# Trp-Phe

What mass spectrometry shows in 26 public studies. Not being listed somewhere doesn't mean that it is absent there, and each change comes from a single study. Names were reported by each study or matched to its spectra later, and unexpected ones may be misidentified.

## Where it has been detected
  feces (Mus musculus)	4 studies
  feces (Rattus norvegicus)	2 studies
  onion (Allium cepa)	1 study
  cultured cells (Amycolatopsis japonicum)	1 study
  plant tissue (Astragalus membranaceus)	1 study
  cultured cells (Burkholderia sp.)	1 study
  cultured cells (Cladosporium cladosporioides)	1 study
  cultured cells (Cladosporium herbarum)	1 study
  cultured cells (Eggerthella lenta)	1 study
  cultured cells (Fusobacterium nucleatum)	1 study
  feces (Homo sapiens)	1 study
  lettuce (Lactuca sativa)	1 study
  plant tissue (Lycium chinense)	1 study
  blood plasma (Mus musculus)	1 study
  duodenum (Mus musculus)	1 study
  stomach (Mus musculus)	1 study
  mouse samples (Mus musculus)	1 study
  cultured cells (Penicillium brevicompactum)	1 study
  cultured cells (Penicillium glabrum)	1 study
  plant tissue (Portulaca oleracea)	1 study
  fruit (Prunus armeniaca)	1 study
  fruit locular tissue (Solanum lycopersicum)	1 study
  fruit skin (Solanum lycopersicum)	1 study
  tomato (Solanum lycopersicum)	1 study
  root (Sorghum bicolor)	1 study
  cultured cells (Streptomyces clavuligerus)	1 study
  coastal seawater (microbial community)	1 study
  feces (microbial community with Nasua nasua)	1 study
  feces (microbial community with Ursus arctos)	1 study
  small intestine lumen (microbial community with Homo sapiens)	1 study
  stool (microbial community with Homo sapiens)	1 study
  pickled vegetables (food fermentation metagenome)	1 study

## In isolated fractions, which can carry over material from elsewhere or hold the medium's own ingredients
  cultured cells, culture medium (Chlorogloeopsis fritschii)	1 study
  cultured cells, culture medium (Synechocystis sp.)	1 study

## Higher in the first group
  fruit of apricot cultivar Chuanzhihong stored at 25 °C; 8 days vs 0 days of storage, water control: 2.2× (n=3)

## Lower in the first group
  anaerobic liquid cultures of Fusobacterium nucleatum (cells and medium); 48 h vs 6 h of growth in CHG medium: 2.5× (n=3)
  anaerobic liquid cultures of Fusobacterium nucleatum (cells and medium); 48 h vs 6 h of growth in Gifu medium: 1.6× (n=3)
  anaerobic liquid cultures of Fusobacterium nucleatum (cells and medium); 48 h vs 6 h of growth in Mega medium: 3.6× (n=3)